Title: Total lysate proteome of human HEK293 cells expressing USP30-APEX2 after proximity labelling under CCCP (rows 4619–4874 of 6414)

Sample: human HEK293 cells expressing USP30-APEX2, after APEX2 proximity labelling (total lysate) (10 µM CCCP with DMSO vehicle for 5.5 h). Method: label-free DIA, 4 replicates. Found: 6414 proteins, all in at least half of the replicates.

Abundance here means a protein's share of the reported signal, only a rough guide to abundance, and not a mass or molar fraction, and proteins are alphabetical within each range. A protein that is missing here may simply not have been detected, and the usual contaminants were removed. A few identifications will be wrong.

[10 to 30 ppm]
Mitochondrial potassium channel ATP-binding subunit (ABCB8) [Q9NUT2]
Active breakpoint cluster region-related protein (ABR) [Q12979]
Acyl-CoA-binding domain-containing protein 6 (ACBD6) [Q9BR61]
AF4/FMR2 family member 4 (AFF4) [Q9UHB7]
Agrin (AGRN) [O00468]
Adenosylhomocysteinase 3 (AHCYL2) [Q96HN2]
RAC-beta serine/threonine-protein kinase (AKT2) [P31751]
Dol-P-Man:Man(7)GlcNAc(2)-PP-Dol alpha-1,6-mannosyltransferase (ALG12) [Q9BV10]
Anaphase-promoting complex subunit 16 (ANAPC16) [Q96DE5]
Anaphase-promoting complex subunit 4 (ANAPC4) [Q9UJX5]
Ankyrin repeat and SAM domain-containing protein 1A (ANKS1A) [Q92625]
Gamma-secretase subunit APH-1A (APH1A) [Q96BI3]
Rho GTPase-activating protein 12 (ARHGAP12) [Q8IWW6]
Rho GTPase-activating protein 5 (ARHGAP5) [Q13017]
Rho guanine nucleotide exchange factor 11 (ARHGEF11) [O15085]
Arginyl-tRNA--protein transferase 1 (ATE1) [O95260]
Copper-transporting ATPase 1 (ATP7A) [Q04656]
Serine/threonine-protein kinase ATR (ATR) [Q13535]
Ataxin-1-like (ATXN1L) [P0C7T5]
Biogenesis of lysosome-related organelles complex 1 subunit 4 (BLOC1S4) [Q9NUP1]
CDK2-associated and cullin domain-containing protein 1 (CACUL1) [Q86Y37]
Calcium/calmodulin-dependent protein kinase type IV (CAMK4) [Q16566]
Calcium/calmodulin-dependent protein kinase kinase 2 (CAMKK2) [Q96RR4]
Caspase-2 (CASP2) [P42575]
Cyclin-Y (CCNY) [Q8ND76]
Serine/threonine-protein kinase MRCK alpha (CDC42BPA) [Q5VT25]
Chromodomain Y-like protein (CDYL) [Q9Y232]
Chromodomain-helicase-DNA-binding protein 7 (CHD7) [Q9P2D1]
Cholinephosphotransferase 1 (CHPT1) [Q8WUD6]
Claspin (CLSPN) [Q9HAW4]
CKLF-like MARVEL transmembrane domain-containing protein 4 (CMTM4) [Q8IZR5]
CCR4-NOT transcription complex subunit 8 (CNOT8) [Q9UFF9]
Collagen alpha-1(XVIII) chain (COL18A1) [P39060]
Ubiquinone biosynthesis protein COQ9, mitochondrial (COQ9) [O75208]
Carbamoyl-phosphate synthase [ammonia], mitochondrial (CPS1) [P31327]
Death domain-containing protein CRADD (CRADD) [P78560]
Cytokine receptor-like factor 3 (CRLF3) [Q8IUI8]
Casein kinase I isoform delta (CSNK1D) [P48730]
Cullin-7 (CUL7) [Q14999]
mRNA-decapping enzyme 1B (DCP1B) [Q8IZD4]
Probable ATP-dependent RNA helicase DDX59 (DDX59) [Q5T1V6]
DENN domain-containing protein 11 (DENND11) [A4D1U4]
Protein DGCR6L (DGCR6L) [Q9BY27]
Dehydrogenase/reductase SDR family member 13 (DHRS13) [Q6UX07]
Protein diaphanous homolog 3 (DIAPH3) [Q9NSV4]
Dynein axonemal heavy chain 9 (DNAH9) [Q9NYC9]
DnaJ homolog subfamily C member 5 (DNAJC5) [Q9H3Z4]
Deoxyribonuclease-1 (DNASE1) [P24855]
Deoxynucleotidyltransferase terminal-interacting protein 1 (DNTTIP1) [Q9H147]
tRNA-uridine aminocarboxypropyltransferase 2 (DTWD2) [Q8NBA8]
E2F-associated phosphoprotein (EAPP) [Q56P03]
ER degradation-enhancing alpha-mannosidase-like protein 3 (EDEM3) [Q9BZQ6]
Erythroid differentiation-related factor 1 (EDRF1) [Q3B7T1]
Echinoderm microtubule-associated protein-like 1 (EML1) [O00423]
EGF domain-specific O-linked N-acetylglucosamine transferase (EOGT) [Q5NDL2]
Ephrin type-A receptor 7 (EPHA7) [Q15375]
Epidermal growth factor receptor kinase substrate 8 (EPS8) [Q12929]
Ethanolamine kinase 1 (ETNK1) [Q9HBU6]
Nuclease EXOG, mitochondrial (EXOG) [Q9Y2C4]
Protein FAM118B (FAM118B) [Q9BPY3]
Protein FAM8A1 (FAM8A1) [Q9UBU6]
F-box/LRR-repeat protein 12 (FBXL12) [Q9NXK8]
Four and a half LIM domains protein 2 (FHL2) [Q14192]
Acyl-coenzyme A diphosphatase FITM2 (FITM2) [Q8N6M3]
FK506-binding protein 15 (FKBP15) [Q5T1M5]
Choline/ethanolamine transporter FLVCR1 (FLVCR1) [Q9Y5Y0]
Protein FMC1 homolog (FMC1) [Q96HJ9]
Protein furry homolog-like (FRYL) [O94915]
GA-binding protein subunit beta-1 (GABPB1) [Q06547]
GRIP and coiled-coil domain-containing protein 2 (GCC2) [Q8IWJ2]
Beta-galactosidase-1-like protein 2 (GLB1L2) [Q8IW92]
Glucocorticoid modulatory element-binding protein 2 (GMEB2) [Q9UKD1]
Guanine nucleotide-binding protein G(z) subunit alpha (GNAZ) [P19086]
Golgin subfamily A member 7 (GOLGA7) [Q7Z5G4]
Protein GPR107 (GPR107) [Q5VW38]
Protein Aster-A (GRAMD1A) [Q96CP6]
GrpE protein homolog 2, mitochondrial (GRPEL2) [Q8TAA5]
Gelsolin (GSN) [P06396]
GTP-binding protein 2 (GTPBP2) [Q9BX10]
Glucoside xylosyltransferase 1 (GXYLT1) [Q4G148]
HAUS augmin-like complex subunit 7 (HAUS7) [Q99871]
Haloacid dehalogenase-like hydrolase domain-containing protein 3 (HDHD3) [Q9BSH5]
Probable helicase with zinc finger domain (HELZ) [P42694]
Methyltransferase HEMK2 (HEMK2) [Q9Y5N5]
Abasic site processing protein HMCES (HMCES) [Q96FZ2]
Hyccin (HYCC1) [Q9BYI3]
Intraflagellar transport protein 172 homolog (IFT172) [Q9UG01]
Insulin-like growth factor 1 receptor (IGF1R) [P08069]
Type II inositol 1,4,5-trisphosphate 5-phosphatase (INPP5B) [P32019]
IQ motif and SEC7 domain-containing protein 1 (IQSEC1) [Q6DN90]
Kelch repeat and BTB domain-containing protein 6 (KBTBD6) [Q86V97]
Lysine-specific demethylase 2A (KDM2A) [Q9Y2K7]
Kelch-like ECH-associated protein 1 (KEAP1) [Q14145]
Uncharacterized protein KIAA0930 (KIAA0930) [Q6ICG6]
Uncharacterized protein KIAA1671 (KIAA1671) [Q9BY89]
Kinesin-like protein KIF1C (KIF1C) [O43896]
Kinesin-like protein KIF21A (KIF21A) [Q7Z4S6]
Kinesin-associated protein 3 (KIFAP3) [Q92845]
Krueppel-like factor 16 (KLF16) [Q9BXK1]
Importin subunit alpha-6 (KPNA5) [O15131]
Low density lipoprotein receptor adapter protein 1 (LDLRAP1) [Q5SW96]
Leukocyte receptor cluster member 1 (LENG1) [Q96BZ8]
LIM domain-containing protein 1 (LIMD1) [Q9UGP4]
Limb region 1 protein homolog (LMBR1) [Q8WVP7]
Leucine-rich repeat-containing protein 1 (LRRC1) [Q9BTT6]
Leucine-rich repeat-containing protein 20 (LRRC20) [Q8TCA0]
Mitochondrial assembly of ribosomal large subunit protein 1 (MALSU1) [Q96EH3]
Alpha-mannosidase 2 (MAN2A1) [Q16706]
Serine/threonine-protein kinase greatwall (MASTL) [Q96GX5]
MAU2 chromatid cohesion factor homolog (MAU2) [Q9Y6X3]
Nucleotidyltransferase MB21D2 (MB21D2) [Q8IYB1]
Methyl-CpG-binding domain protein 1 (MBD1) [Q9UIS9]
Cell surface glycoprotein MUC18 (MCAM) [P43121]
Germinal-center associated nuclear protein (MCM3AP) [O60318]
Mediator of RNA polymerase II transcription subunit 6 (MED6) [O75586]
Methyltransferase-like 26 (METTL26) [Q96S19]
rRNA N(6)-adenosine-methyltransferase METTL5 (METTL5) [Q9NRN9]
[F-actin]-monooxygenase MICAL3 (MICAL3) [Q7RTP6]
E3 ubiquitin-protein ligase Midline-1 (MID1) [O15344]
Myeloid leukemia factor 2 (MLF2) [Q15773]
Protein MMS22-like (MMS22L) [Q6ZRQ5]
Molybdopterin synthase catalytic subunit (MOCS2) [O96007]
MAGUK p55 subfamily member 2 (MPP2) [Q14168]
Myelin protein zero-like protein 1 (MPZL1) [O95297]
rRNA methyltransferase 2, mitochondrial (MRM2) [Q9UI43]
Large ribosomal subunit protein bL35m (MRPL35) [Q9NZE8]
NADH-ubiquinone oxidoreductase chain 5 (MT-ND5) [P03915]
Transcription termination factor 3, mitochondrial (MTERF3) [Q96E29]
Mitochondrial ribosome-associated GTPase 1 (MTG1) [Q9BT17]
Phosphatidylinositol-3,5-bisphosphate 3-phosphatase MTMR6 (MTMR6) [Q9Y217]
5-taurinomethyluridine-[tRNA] synthase subunit MTO1, mitochondrial (MTO1) [Q9Y2Z2]
E3 ubiquitin-protein ligase MYCBP2 (MYCBP2) [O75592]
Unconventional myosin-XVIIIa (MYO18A) [Q92614]
Nuclear receptor coactivator 6 (NCOA6) [Q14686]
Protein NDRG2 (NDRG2) [Q9UN36]
Neuralized-like protein 4 (NEURL4) [Q96JN8]
Nuclear factor 1 B-type (NFIB) [O00712]
Nucleoside diphosphate kinase 6 (NME6) [O75414]
NmrA-like family domain-containing protein 1 (NMRAL1) [Q9HBL8]
Nucleolar protein 8 (NOL8) [Q76FK4]
Nuclear exosome regulator NRDE2 (NRDE2) [Q9H7Z3]
Kinetochore-associated protein NSL1 homolog (NSL1) [Q96IY1]
5'-nucleotidase domain-containing protein 3 (NT5DC3) [Q86UY8]
Nucleoporin NUP42 (NUP42) [O15504]
Oligosaccharyltransferase complex subunit OSTC (OSTC) [Q9NRP0]
OTU domain-containing protein 4 (OTUD4) [Q01804]
OTU domain-containing protein 7B (OTUD7B) [Q6GQQ9]
Phosphofurin acidic cluster sorting protein 1 (PACS1) [Q6VY07]
Pantothenate kinase 1 (PANK1) [Q8TE04]
Protocadherin-7 (PCDH7) [O60245]
Pericentrin (PCNT) [O95613]
Pyruvate dehydrogenase phosphatase regulatory subunit, mitochondrial (PDPR) [Q8NCN5]
Peroxisomal ATPase PEX1 (PEX1) [O43933]
CDP-diacylglycerol--glycerol-3-phosphate 3-phosphatidyltransferase, mitochondrial (PGS1) [Q32NB8]
Lysine-specific demethylase PHF2 (PHF2) [O75151]
14 kDa phosphohistidine phosphatase (PHPT1) [Q9NRX4]
Phosphatidylinositol 4-kinase type 2-beta (PI4K2B) [Q8TCG2]
GPI ethanolamine phosphate transferase 2, catalytic subunit (PIGG) [Q5H8A4]
GPI ethanolamine phosphate transferase 3, catalytic subunit (PIGO) [Q8TEQ8]
Phosphatidylinositol 3-kinase regulatory subunit alpha (PIK3R1) [P27986]
Phosphatidylinositol 3-kinase regulatory subunit beta (PIK3R2) [O00459]
Membrane-associated tyrosine- and threonine-specific cdc2-inhibitory kinase (PKMYT1) [Q99640]
Pleckstrin homology domain-containing family A member 1 (PLEKHA1) [Q9HB21]
Plexin domain-containing protein 2 (PLXDC2) [Q6UX71]
Mismatch repair endonuclease PMS2 (PMS2) [P54278]
GDP-fucose protein O-fucosyltransferase 2 (POFUT2) [Q9Y2G5]
POU domain, class 3, transcription factor 2 (POU3F2) [P20265]
Serine/threonine-protein phosphatase 2A 56 kDa regulatory subunit epsilon isoform (PPP2R5E) [Q16537]
Serine/threonine-protein phosphatase 4 regulatory subunit 3B (PPP4R3B) [Q5MIZ7]
Serine/threonine-protein kinase D1 (PRKD1) [Q15139]
Mitochondrial ribonuclease P catalytic subunit (PRORP) [O15091]
Tyrosine-protein phosphatase non-receptor type 12 (PTPN12) [Q05209]
PX domain-containing protein kinase-like protein (PXK) [Q7Z7A4]
DNA repair protein RAD51 homolog 1 (RAD51) [Q06609]
DNA repair protein RAD51 homolog 3 (RAD51C) [O43502]
Ral GTPase-activating protein subunit alpha-1 (RALGAPA1) [Q6GYQ0]
Ras-related protein Rap-2c (RAP2C) [Q9Y3L5]
Retinol dehydrogenase 10 (RDH10) [Q8IZV5]
Receptor expression-enhancing protein 4 (REEP4) [Q9H6H4]
E3 ubiquitin-protein ligase RING1 (RING1) [Q06587]
RAD50-interacting protein 1 (RINT1) [Q6NUQ1]
Regulator of MON1-CCZ1 complex (RMC1) [Q96DM3]
Required for meiotic nuclear division protein 1 homolog (RMND1) [Q9NWS8]
E3 ubiquitin-protein transferase RMND5A (RMND5A) [Q9H871]
E3 ubiquitin-protein ligase RNF123 (RNF123) [Q5XPI4]
Ribonuclease P protein subunit p40 (RPP40) [O75818]
Retrotransposon Gag-like protein 8A (RTL8A) [Q9BWD3]
Suppressor APC domain-containing protein 2 (SAPCD2) [Q86UD0]
Spindle assembly abnormal protein 6 homolog (SASS6) [Q6UVJ0]
Sec1 family domain-containing protein 2 (SCFD2) [Q8WU76]
Syndecan-2 (SDC2) [P34741]
Protein transport protein Sec24D (SEC24D) [O94855]
Selenoprotein N (SELENON) [Q9NZV5]
Selenoprotein S (SELENOS) [Q9BQE4]
Histone-lysine N-methyltransferase SETD1A (SETD1A) [O15047]
Histone-lysine N-methyltransferase SETMAR (SETMAR) [Q53H47]
Splicing factor 3B subunit 5 (SF3B5) [Q9BWJ5]
SH3 domain-binding protein 1 (SH3BP1) [Q9Y3L3]
Reduced folate transporter (SLC19A1) [P41440]
Solute carrier family 35 member E1 (SLC35E1) [Q96K37]
Pre-mRNA-splicing factor SLU7 (SLU7) [O95391]
Nonsense-mediated mRNA decay factor SMG5 (SMG5) [Q9UPR3]
Sorting nexin-7 (SNX7) [Q9UNH6]
S1 RNA-binding domain-containing protein 1 (SRBD1) [Q8N5C6]
Serine/arginine-rich splicing factor 12 (SRSF12) [Q8WXF0]
Serine/arginine-rich splicing factor 8 (SRSF8) [Q9BRL6]
Signal transducing adapter molecule 2 (STAM2) [O75886]
Syntaxin-18 (STX18) [Q9P2W9]
STAGA complex 65 subunit gamma (SUPT7L) [O94864]
TAF6-like RNA polymerase II p300/CBP-associated factor-associated factor 65 kDa subunit 6L (TAF6L) [Q9Y6J9]
Transcription initiation factor TFIID subunit 8 (TAF8) [Q7Z7C8]
Transport and Golgi organization protein 6 homolog (TANGO6) [Q9C0B7]
Serine/threonine-protein kinase TAO2 (TAOK2) [Q9UL54]
G/T mismatch-specific thymine DNA glycosylase (TDG) [Q13569]
Tyrosyl-DNA phosphodiesterase 1 (TDP1) [Q9NUW8]
THAP domain-containing protein 11 (THAP11) [Q96EK4]
Threonine synthase-like 1 (THNSL1) [Q8IYQ7]
TIMELESS-interacting protein (TIPIN) [Q9BVW5]
Transmembrane protein 181 (TMEM181) [Q9P2C4]
Trimeric intracellular cation channel type B (TMEM38B) [Q9NVV0]
Thiol S-methyltransferase TMT1B (TMT1B) [Q6UX53]
TOM1-like protein 1 (TOM1L1) [O75674]
Tumor necrosis factor receptor type 1-associated DEATH domain protein (TRADD) [Q15628]
Trafficking protein particle complex subunit 6B (TRAPPC6B) [Q86SZ2]
Trafficking protein particle complex subunit 8 (TRAPPC8) [Q9Y2L5]
E3 ubiquitin-protein ligase TRIM32 (TRIM32) [Q13049]
E3 ubiquitin-protein ligase TRIM9 (TRIM9) [Q9C026]
TSC22 domain family protein 2 (TSC22D2) [O75157]
Thioredoxin domain-containing protein 16 (TXNDC16) [Q9P2K2]
Uveal autoantigen with coiled-coil domains and ankyrin repeats (UACA) [Q9BZF9]
Ubiquitin-associated domain-containing protein 1 (UBAC1) [Q9BSL1]
Ubiquitin-conjugating enzyme E2 H (UBE2H) [P62256]
Ubiquitin-conjugating enzyme E2 J1 (UBE2J1) [Q9Y385]
Upstream-binding protein 1 (UBP1) [Q9NZI7]
UBX domain-containing protein 6 (UBXN6) [Q9BZV1]
Ufm1-specific protease 2 (UFSP2) [Q9NUQ7]
Upstream stimulatory factor 2 (USF2) [Q15853]
U3 small nucleolar RNA-associated protein 6 homolog (UTP6) [Q9NYH9]
Vang-like protein 1 (VANGL1) [Q8TAA9]
Tubulinyl-Tyr carboxypeptidase 1 (VASH1) [Q7L8A9]
Versican core protein (VCAN) [P13611]
Vacuolar ATPase assembly protein VMA22 (VMA22) [Q96NT0]
VPS35 endosomal protein-sorting factor-like (VPS35L) [Q7Z3J2]
Vacuolar protein sorting-associated protein 72 homolog (VPS72) [Q15906]
GATOR2 complex protein WDR59 (WDR59) [Q6PJI9]
WD repeat-containing protein 7 (WDR7) [Q9Y4E6]
WD repeat-containing protein 75 (WDR75) [Q8IWA0]
DNA repair protein XRCC3 (XRCC3) [O43542]
Xyloside xylosyltransferase 1 (XXYLT1) [Q8NBI6]
Protein YIPF4 (YIPF4) [Q9BSR8]
AN1-type zinc finger protein 6 (ZFAND6) [Q6FIF0]
Zinc finger protein 592 (ZNF592) [Q92610]
Zinc finger protein 629 (ZNF629) [Q9UEG4]
Zinc finger protein 706 (ZNF706) [Q9Y5V0]
Zinc finger HIT domain-containing protein 3 (ZNHIT3) [Q15649]
Zinc finger X-linked protein ZXDB (ZXDB) [P98169]